## PE P-18:1_20:3

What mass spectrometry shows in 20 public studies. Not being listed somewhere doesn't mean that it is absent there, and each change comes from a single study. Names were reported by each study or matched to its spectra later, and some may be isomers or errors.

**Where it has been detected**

blood plasma (Homo sapiens): 3 studies
blood plasma (Mus musculus): 2 studies
right ventricle (Ovis aries): 2 studies
subcutaneous adipose tissue (Homo sapiens): 1 study
visceral adipose tissue (Homo sapiens): 1 study
MCF-7 cells (Homo sapiens): 1 study
T-47D cells (Homo sapiens): 1 study
A549 cells (Homo sapiens): 1 study
HT-1080 cells (Homo sapiens): 1 study
adrenal gland (Mus musculus): 1 study
brain (Mus musculus): 1 study
ear skin (Mus musculus): 1 study
eye (Mus musculus): 1 study
small intestine (Mus musculus): 1 study
testis (Mus musculus): 1 study
heart (Mus musculus): 1 study
bone marrow-derived macrophages (Mus musculus): 1 study
liver (Mus musculus): 1 study
embryonic fibroblasts (Mus musculus): 1 study
spleen (Myotis lucifugus): 1 study
spleen (Myotis lucifugus with Pseudogymnoascus destructans): 1 study
white adipose tissue (Myotis lucifugus): 1 study

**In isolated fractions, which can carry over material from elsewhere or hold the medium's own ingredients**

skeletal muscle, mitochondria (Homo sapiens): 1 study
skeletal muscle, mitochondria (Mus musculus): 1 study
kidney cortex, mitochondria (Rattus norvegicus): 1 study

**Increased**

adrenal gland of 8-10 week old male C57BL/6J mice; Fads2 knockout vs wild type: 7.6× (n=3)
atria of approximately 20-week-old female FVB/N mice; dnPI3K transgene (homozygous) vs non-transgenic, females: 1.6× (n=10)
atria of approximately 20-week-old male FVB/N mice; dnPI3K transgene (homozygous) vs non-transgenic, males: 1.5× (n=7)
bone marrow-derived macrophages from male C57BL/6J mice; TLR7 ligand (48 h) vs untreated: 1.5× (n=4)
bone marrow-derived macrophages from male C57BL/6J mice; TLR9 ligand (48 h) vs untreated: 1.7× (n=4)
bone marrow-derived macrophages from male C57BL/6J mice; TLR9 ligand (48 h) vs no ligand, both preloaded with acetylated LDL: quantified only in TLR9 + AcLDL (n=4)
bone marrow-derived macrophages differentiated in culture from C57BL/6J mice; TLR7 ligand (48 h) vs untreated: 1.6× (n=4)
eye of 8-10 week old male C57BL/6J mice; Fads2 knockout vs wild type: 2× (n=3)
liver of adult male mice; chronic 10% CCl4 vs olive oil control: 2.2× (n=6)
liver of adult male mice; acute 1% CCl4 vs olive oil control: 1.6× (n=6)
human MCF-7 breast cancer cells; giredestrant (7 days) vs DMSO: 1.6× (n=4)
human MCF-7 breast cancer cells; giredestrant (1 nM, 7 days) vs DMSO: 2× (n=4)
human MCF-7 breast cancer cells; palbociclib (200 nM, 7 days) vs DMSO: 3.2× (n=4)
human MCF-7 breast cancer cells; giredestrant plus palbociclib (7 days) vs DMSO: 3.9× (n=4)
human T-47D breast cancer cells; palbociclib (200 nM, 7 days) vs DMSO: 2.1× (n=4)
human T-47D breast cancer cells; giredestrant plus palbociclib (7 days) vs DMSO: 2× (n=4)

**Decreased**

bone marrow-derived macrophages differentiated in culture from C57BL/6J mice; TLR3 ligand (48 h) vs untreated: 1.7× (n=4)
bone marrow-derived macrophages from C57BL/6J mice, IFNAR knockout; TLR4 ligand plus interferon-gamma vs untreated, in IFNAR knockout cells: 2.5× (n=4)
brain of 8-10 week old male C57BL/6J mice; Fads2 knockout vs wild type: 2.2× (n=3)
testis of 8-10 week old male C57BL/6J mice; Fads2 knockout vs wild type: 31× (n=3)